**Serine/threonine-protein phosphatase (PPP1CB) in Equus caballus [A0A3Q2HEA5]**

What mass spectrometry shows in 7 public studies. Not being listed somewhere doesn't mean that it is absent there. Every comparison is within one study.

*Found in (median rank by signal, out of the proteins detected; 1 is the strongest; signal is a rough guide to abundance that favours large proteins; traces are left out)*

• right ventricle  no. 520 of 4600 (1 study)
• left ventricle  no. 600 of 3600 (2 studies, 580 to 620)
• right atrium  no. 630 of 3900 (2 studies, 590 to 670)
• left atrium  no. 740 of 3100 (3 studies, 520 to 1400)
• deep digital flexor tendon  no. 990 of 3900 (1 study)
• common digital extensor tendon  no. 1000 of 3800 (1 study)
• superficial digital flexor tendon  no. 1100 of 4600 (1 study)
• myofibroblasts  no. 1100 of 3200 (1 study)
• articular cartilage  no. 1200 of 3000 (1 study)
• endometrium  no. 1200 of 2000 (1 study)